== SAUSA300_0231 – ABC transporter, substrate-binding protein, Staphylococcus aureus ==

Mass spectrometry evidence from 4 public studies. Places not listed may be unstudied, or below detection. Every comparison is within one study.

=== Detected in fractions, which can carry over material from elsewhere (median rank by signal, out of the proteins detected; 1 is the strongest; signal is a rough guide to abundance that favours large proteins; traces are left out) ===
- cultured cells, culture medium  #260 of 1400 (1 study)

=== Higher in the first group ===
- Staphylococcus aureus USA300 Lac (JE2) cells | 6 µM L15 (5 h) vs DMSO | 3-fold (n=4)
- cells of Staphylococcus aureus USA300 LAC grown in TSB | 6 h vs 3 h of growth | 1.8-fold (n=4)
- secreted proteins from Staphylococcus aureus USA300 LAC cultures grown in TSB | 6 h vs 3 h of growth | 2.5-fold (n=4)
- Staphylococcus aureus USA300 JE2 cultures in BHI broth | cefazolin (16 µg/mL) vs untreated | 1.6-fold (n=3)

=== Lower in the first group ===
- Staphylococcus aureus USA300 LAC wild-type cells grown in TSB | 500 µM 2,2-dipyridyl (6 h) vs untreated | 15-fold (n=3)